Proteome of control human RPMI8226 multiple myeloma cells (1 to 288 of 7501)

RPMI8226 is a human multiple myeloma cell line, derived from antibody-secreting plasma cells, that is resistant to lenalidomide. Lenalidomide acts as a molecular glue that directs the CRL4 ubiquitin ligase, through its substrate receptor cereblon, to degrade the transcription factors IKZF1 and IKZF3. These are whole-cell lysates of control RPMI8226 cells from an experiment on CSN5 overexpression. CSN5 is the subunit of the COP9 signalosome that removes NEDD8 from cullins, and it is naturally low in this line.

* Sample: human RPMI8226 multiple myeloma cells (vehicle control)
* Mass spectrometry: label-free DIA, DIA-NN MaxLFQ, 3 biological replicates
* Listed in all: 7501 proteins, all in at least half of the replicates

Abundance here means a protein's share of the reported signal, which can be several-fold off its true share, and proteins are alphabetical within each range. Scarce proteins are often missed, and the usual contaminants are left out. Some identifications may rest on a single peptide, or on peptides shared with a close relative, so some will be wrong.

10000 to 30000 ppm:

| symbol | protein |
| --- | --- |
| ACTB/ACTG1 | Actin, cytoplasmic 1 |
| EEF1A2 | Elongation factor 1-alpha 2 |
| ENO1 | Alpha-enolase |
| GAPDH | Glyceraldehyde-3-phosphate dehydrogenase |
| H1-4 | Histone H1.4 |
| H2AC20/H2AC18 | Histone H2A type 2-C |
| H2BC12/H2BC12L/H2BC5/… | Histone H2B type 1-K |
| H4C1 | Histone H4 |
| PKM | Pyruvate kinase PKM |
| PPIA | Peptidyl-prolyl cis-trans isomerase A |
| RPS27A | Ubiquitin-ribosomal protein eS31 fusion protein |

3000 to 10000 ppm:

| symbol | description |
| --- | --- |
| ALDOA | Fructose-bisphosphate aldolase A |
| ATP5F1A | ATP synthase F(1) complex subunit alpha, mitochondrial |
| ATP5F1B | ATP synthase F(1) complex subunit beta, mitochondrial |
| CALR | Calreticulin |
| CFL1 | Cofilin-1 |
| EEF1G | Elongation factor 1-gamma |
| HNRNPA1 | Heterogeneous nuclear ribonucleoprotein A1 |
| HNRNPA2B1 | Heterogeneous nuclear ribonucleoproteins A2/B1 |
| HSP90AB1 | Heat shock protein HSP 90-beta |
| HSPA5 | Endoplasmic reticulum chaperone BiP |
| HSPA8 | Heat shock cognate 71 kDa protein |
| HSPB1 | Heat shock protein beta-1 |
| HSPD1 | 60 kDa heat shock protein, mitochondrial |
| HSPE1 | 10 kDa heat shock protein, mitochondrial |
| MIF | Macrophage migration inhibitory factor |
| MZB1 | Marginal zone B- and B1-cell-specific protein |
| NCL | Nucleolin |
| NPM1 | Nucleophosmin |
| PFN1 | Profilin-1 |
| PGK1 | Phosphoglycerate kinase 1 |
| PPIB | Peptidyl-prolyl cis-trans isomerase B |
| S100A11 | Protein S100-A11 |
| TUBA4A | Tubulin alpha-4A chain |
| TUBB | Tubulin beta chain |
| TUBB3 | Tubulin beta-3 chain |
| TUBB4B | Tubulin beta-4B chain |
| YWHAE | 14-3-3 protein epsilon |

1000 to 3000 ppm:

| symbol | name |
| --- | --- |
| ANP32A | Acidic leucine-rich nuclear phosphoprotein 32 family member A |
| ANP32B | Acidic leucine-rich nuclear phosphoprotein 32 family member B |
| ARF1 | ADP-ribosylation factor 1 |
| ATP5MG | ATP synthase F(0) complex subunit g, mitochondrial |
| BANF1 | Barrier-to-autointegration factor |
| CANX | Calnexin |
| CCT8 | T-complex protein 1 subunit theta |
| CLIC1 | Chloride intracellular channel protein 1 |
| CNOT9 | CCR4-NOT transcription complex subunit 9 |
| CORO1A | Coronin-1A |
| CS | Citrate synthase, mitochondrial |
| CSTB | Cystatin-B |
| DDX39A | ATP-dependent RNA helicase DDX39A |
| EEF1D | Elongation factor 1-delta |
| EEF2 | Elongation factor 2 |
| EIF4A1 | Eukaryotic initiation factor 4A-I |
| EIF5A | Eukaryotic translation initiation factor 5A-1 |
| ERP29 | Endoplasmic reticulum resident protein 29 |
| FH | Fumarate hydratase, mitochondrial |
| GPI | Glucose-6-phosphate isomerase |
| H2AX | Histone H2AX |
| H2AZ1/H2AZ2 | Histone H2A.Z |
| H3-7 | Histone H3-7 |
| HDGF | Hepatoma-derived growth factor |
| HMGB2 | High mobility group protein B2 |
| HNRNPA3 | Heterogeneous nuclear ribonucleoprotein A3 |
| HNRNPC | Heterogeneous nuclear ribonucleoproteins C1/C2 |
| HNRNPD | Heterogeneous nuclear ribonucleoprotein D0 |
| HNRNPH1 | Heterogeneous nuclear ribonucleoprotein H |
| HNRNPK | Heterogeneous nuclear ribonucleoprotein K |
| HNRNPM | Heterogeneous nuclear ribonucleoprotein M |
| HNRNPU | Heterogeneous nuclear ribonucleoprotein U |
| HSP90AA1 | Heat shock protein HSP 90-alpha |
| HSP90B1 | Endoplasmin |
| HSPA9 | Stress-70 protein, mitochondrial |
| ILF2 | Interleukin enhancer-binding factor 2 |
| KHDRBS1 | KH domain-containing, RNA-binding, signal transduction-associated protein 1 |
| LCP1 | Plastin-2 |
| LDHA | L-lactate dehydrogenase A chain |
| LDHB | L-lactate dehydrogenase B chain |
| MDH1 | Malate dehydrogenase, cytoplasmic |
| MDH2 | Malate dehydrogenase, mitochondrial |
| MSN | Moesin |
| MT-CO2 | Cytochrome c oxidase subunit 2 |
| NME2 | Nucleoside diphosphate kinase B |
| PARK7 | Parkinson disease protein 7 |
| PARP1 | Poly [ADP-ribose] polymerase 1 |
| PCBP1 | Poly(rC)-binding protein 1 |
| PCBP2 | Poly(rC)-binding protein 2 |
| PDIA3 | Protein disulfide-isomerase A3 |
| PDIA4 | Protein disulfide-isomerase A4 |
| PDIA6 | Protein disulfide-isomerase A6 |
| PGAM1 | Phosphoglycerate mutase 1 |
| PHB1 | Prohibitin 1 |
| PHB2 | Prohibitin-2 |
| PRDX1 | Peroxiredoxin-1 |
| PRDX2 | Peroxiredoxin-2 |
| PRDX5 | Peroxiredoxin-5, mitochondrial |
| PRDX6 | Peroxiredoxin-6 |
| RAB15 | Ras-related protein Rab-15 |
| RAB1B | Ras-related protein Rab-1B |
| RAB35 | Ras-related protein Rab-35 |
| RACK1 | Small ribosomal subunit protein RACK1 |
| RAN | GTP-binding nuclear protein Ran |
| RBMX | RNA-binding motif protein, X chromosome |
| RPL11 | Large ribosomal subunit protein uL5 |
| RPL13 | Large ribosomal subunit protein eL13 |
| RPL14 | Large ribosomal subunit protein eL14 |
| RPL15 | Large ribosomal subunit protein eL15 |
| RPL17 | Large ribosomal subunit protein uL22 |
| RPL23A | Large ribosomal subunit protein uL23 |
| RPL26 | Large ribosomal subunit protein uL24 |
| RPL27A | Large ribosomal subunit protein uL15 |
| RPL31 | Large ribosomal subunit protein eL31 |
| RPL4 | Large ribosomal subunit protein uL4 |
| RPL6 | Large ribosomal subunit protein eL6 |
| RPL7 | Large ribosomal subunit protein uL30 |
| RPL7A | Large ribosomal subunit protein eL8 |
| RPL9 | Large ribosomal subunit protein uL6 |
| RPLP0 | Large ribosomal subunit protein uL10 |
| RPLP1 | Large ribosomal subunit protein P1 |
| RPLP2 | Large ribosomal subunit protein P2 |
| RPS10 | Small ribosomal subunit protein eS10 |
| RPS12 | Small ribosomal subunit protein eS12 |
| RPS13 | Small ribosomal subunit protein uS15 |
| RPS18 | Small ribosomal subunit protein uS13 |
| RPS19 | Small ribosomal subunit protein eS19 |
| RPS2 | Small ribosomal subunit protein uS5 |
| RPS28 | Small ribosomal subunit protein eS28 |
| RPS3 | Small ribosomal subunit protein uS3 |
| RPS6 | Small ribosomal subunit protein eS6 |
| RPS7 | Small ribosomal subunit protein eS7 |
| RPS8 | Small ribosomal subunit protein eS8 |
| RPS9 | Small ribosomal subunit protein uS4 |
| RPSA | Small ribosomal subunit protein uS2 |
| SEC61A1 | Protein transport protein Sec61 subunit alpha isoform 1 |
| SET | Protein SET |
| SFPQ | Splicing factor, proline- and glutamine-rich |
| SLC25A3 | Solute carrier family 25 member 3 |
| SLC25A4 | ADP/ATP translocase 1 |
| SLC25A5 | ADP/ATP translocase 2 |
| SNRPE | Small nuclear ribonucleoprotein E |
| SOD1 | Superoxide dismutase [Cu-Zn] |
| SSR1 | Translocon-associated protein subunit alpha |
| SSR4 | Translocon-associated protein subunit delta |
| STIP1 | Stress-induced-phosphoprotein 1 |
| STMN1 | Stathmin |
| SUB1 | Activated RNA polymerase II transcriptional coactivator p15 |
| TAGLN2 | Transgelin-2 |
| TALDO1 | Transaldolase |
| TPI1 | Triosephosphate isomerase |
| TPM4 | Tropomyosin alpha-4 chain |
| TUFM | Elongation factor Tu, mitochondrial |
| TXN | Thioredoxin |
| TXNDC5 | Thioredoxin domain-containing protein 5 |
| VDAC1 | Non-selective voltage-gated ion channel VDAC1 |
| VIM | Vimentin |
| YWHAB | 14-3-3 protein beta/alpha |

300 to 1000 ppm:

| gene | protein |
| --- | --- |
| AARS1 | Alanine--tRNA ligase, cytoplasmic |
| ACAA2 | 3-ketoacyl-CoA thiolase, mitochondrial |
| ACAT1 | Acetyl-CoA acetyltransferase, mitochondrial |
| ACLY | ATP-citrate synthase |
| ACTL8 | Actin-like protein 8 |
| AHCY | Adenosylhomocysteinase |
| AHNAK | Neuroblast differentiation-associated protein AHNAK |
| AK2 | Adenylate kinase 2, mitochondrial |
| ANXA2 | Annexin A2 |
| ASS1 | Argininosuccinate synthase |
| ATP5F1C | ATP synthase F(1) complex subunit gamma, mitochondrial |
| ATP5MF | ATP synthase F(0) complex subunit f, mitochondrial |
| ATP5PD | ATP synthase peripheral stalk subunit d, mitochondrial |
| ATP5PO | ATP synthase peripheral stalk subunit OSCP, mitochondrial |
| B2M | Beta-2-microglobulin |
| CACYBP | Calcyclin-binding protein |
| CCT2 | T-complex protein 1 subunit beta |
| CCT3 | T-complex protein 1 subunit gamma |
| CCT4 | T-complex protein 1 subunit delta |
| CCT6A | T-complex protein 1 subunit zeta |
| CD74 | HLA class II histocompatibility antigen gamma chain |
| CIRBP | Cold-inducible RNA-binding protein |
| CNDP2 | Cytosolic non-specific dipeptidase |
| COX4I1 | Cytochrome c oxidase subunit 4 isoform 1, mitochondrial |
| COX5B | Cytochrome c oxidase subunit 5B, mitochondrial |
| CRYBB1 | Beta-crystallin B1 |
| DBI | Acyl-CoA-binding protein |
| DDOST | Dolichyl-diphosphooligosaccharide--protein glycosyltransferase 48 kDa subunit |
| DDT | D-dopachrome decarboxylase |
| DDX17 | Probable ATP-dependent RNA helicase DDX17 |
| DHX9 | ATP-dependent RNA helicase A |
| DUT | Deoxyuridine 5'-triphosphate nucleotidohydrolase, mitochondrial |
| EBP | 3-beta-hydroxysteroid-Delta(8),Delta(7)-isomerase |
| EEF1B2 | Elongation factor 1-beta |
| EIF1 | Eukaryotic translation initiation factor 1 |
| ETFA | Electron transfer flavoprotein subunit alpha, mitochondrial |
| ETFB | Electron transfer flavoprotein subunit beta |
| FAU | Ubiquitin-like FUBI-ribosomal protein eS30 fusion protein |
| FBL | rRNA 2'-O-methyltransferase fibrillarin |
| FKBP1A | Peptidyl-prolyl cis-trans isomerase FKBP1A |
| FUS | RNA-binding protein FUS |
| GANAB | Neutral alpha-glucosidase AB |
| GDI2 | Rab GDP dissociation inhibitor beta |
| GNA13 | Guanine nucleotide-binding protein subunit alpha-13 |
| GOT2 | Aspartate aminotransferase, mitochondrial |
| HLA-B | HLA class I histocompatibility antigen, B alpha chain |
| HLA-C | HLA class I histocompatibility antigen, C alpha chain |
| HLA-DRA | HLA class II histocompatibility antigen, DR alpha chain |
| HLA-DRB1 | HLA class II histocompatibility antigen, DRB1 beta chain |
| HMGA1 | High mobility group protein HMG-I/HMG-Y |
| HMGB1 | High mobility group protein B1 |
| HNRNPAB | Heterogeneous nuclear ribonucleoprotein A/B |
| HNRNPDL | Heterogeneous nuclear ribonucleoprotein D-like |
| HNRNPL | Heterogeneous nuclear ribonucleoprotein L |
| HNRNPR | Heterogeneous nuclear ribonucleoprotein R |
| HSD17B10 | 3-hydroxyacyl-CoA dehydrogenase type-2 |
| HYOU1 | Hypoxia up-regulated protein 1 |
| ILF3 | Interleukin enhancer-binding factor 3 |
| KHSRP | Far upstream element-binding protein 2 |
| LGALS1 | Galectin-1 |
| LMAN1 | Protein ERGIC-53 |
| LMAN2 | Vesicular integral-membrane protein VIP36 |
| LMNB2 | Lamin-B2 |
| LRPPRC | Leucine-rich PPR motif-containing protein, mitochondrial |
| LRRC59 | Leucine-rich repeat-containing protein 59 |
| MACROH2A1 | Core histone macro-H2A.1 |
| MYDGF | Myeloid-derived growth factor |
| MYH9 | Myosin-9 |
| MYL6 | Myosin light polypeptide 6 |
| NAP1L1 | Nucleosome assembly protein 1-like 1 |
| NME1 | Nucleoside diphosphate kinase A |
| NONO | Non-POU domain-containing octamer-binding protein |
| P4HB | Protein disulfide-isomerase |
| PA2G4 | Proliferation-associated protein 2G4 |
| PABPC1 | Polyadenylate-binding protein 1 |
| PEBP1 | Phosphatidylethanolamine-binding protein 1 |
| PLS3 | Plastin-3 |
| PPA1 | Inorganic pyrophosphatase |
| PPA2 | Inorganic pyrophosphatase 2, mitochondrial |
| PRDX3 | Thioredoxin-dependent peroxide reductase, mitochondrial |
| PRDX4 | Peroxiredoxin-4 |
| PRKCSH | Glucosidase 2 subunit beta |
| PRPS2 | Ribose-phosphate pyrophosphokinase 2 |
| PSMA1 | Proteasome subunit alpha type-1 |
| PSMA7 | Proteasome subunit alpha type-7 |
| PTGES3 | Prostaglandin E synthase 3 |
| RAC2 | Ras-related C3 botulinum toxin substrate 2 |
| RCC2 | Protein RCC2 |
| RPL12 | Large ribosomal subunit protein uL11 |
| RPL13A | Large ribosomal subunit protein uL13 |
| RPL18 | Large ribosomal subunit protein eL18 |
| RPL22 | Large ribosomal subunit protein eL22 |
| RPL27 | Large ribosomal subunit protein eL27 |
| RPL30 | Large ribosomal subunit protein eL30 |
| RPL32 | Large ribosomal subunit protein eL32 |
| RPN1 | Dolichyl-diphosphooligosaccharide--protein glycosyltransferase subunit 1 |
| RPS11 | Small ribosomal subunit protein uS17 |
| RPS14 | Small ribosomal subunit protein uS11 |
| RPS15A | Small ribosomal subunit protein uS8 |
| RPS16 | Small ribosomal subunit protein uS9 |
| RPS21 | Small ribosomal subunit protein eS21 |
| RPS23 | Small ribosomal subunit protein uS12 |
| RPS25 | Small ribosomal subunit protein eS25 |
| RPS26 | Small ribosomal subunit protein eS26 |
| RPS3A | Small ribosomal subunit protein eS1 |
| S100A4 | Protein S100-A4 |
| SEC61B | Protein transport protein Sec61 subunit beta |
| SFN | 14-3-3 protein sigma |
| SHMT2 | Serine hydroxymethyltransferase, mitochondrial |
| SNRPD1 | Small nuclear ribonucleoprotein Sm D1 |
| SNRPD3 | Small nuclear ribonucleoprotein Sm D3 |
| SNRPGP15/SNRPG | Putative small nuclear ribonucleoprotein G-like protein 15 |
| SPCS1 | Signal peptidase complex subunit 1 |
| SRM | Spermidine synthase |
| SRSF1 | Serine/arginine-rich splicing factor 1 |
| SRSF5 | Serine/arginine-rich splicing factor 5 |
| SRSF7 | Serine/arginine-rich splicing factor 7 |
| SSB | Lupus La protein |
| ST13 | Hsc70-interacting protein |
| SUMO2 | Small ubiquitin-related modifier 2 |
| TARS2 | Threonine--tRNA ligase, mitochondrial |
| TCP1 | T-complex protein 1 subunit alpha |
| TKT | Transketolase |
| TMPO | Lamina-associated polypeptide 2, isoform alpha |
| TPM3 | Tropomyosin alpha-3 chain |
| TRAP1 | Heat shock protein 75 kDa, mitochondrial |
| UBA1 | Ubiquitin-like modifier-activating enzyme 1 |
| UBE2D3/UBE2D2 | Ubiquitin-conjugating enzyme E2 D3 |
| UBE2I | SUMO-conjugating enzyme UBC9 |
| YWHAG | 14-3-3 protein gamma |
| YWHAQ | 14-3-3 protein theta |
| YWHAZ | 14-3-3 protein zeta/delta |

Besides histones, glycolytic enzymes and translation factors, the top of the list shows the secretory machinery of a plasma cell. The ER chaperones BiP (HSPA5), endoplasmin, calreticulin, cyclophilin B and TXNDC5 rank high, along with MZB1, a marginal-zone and plasma-cell protein that assists antibody folding. The elongation factor isoform EEF1A2 shares most of its peptides with the abundant cytoplasmic form, so its individual level is uncertain.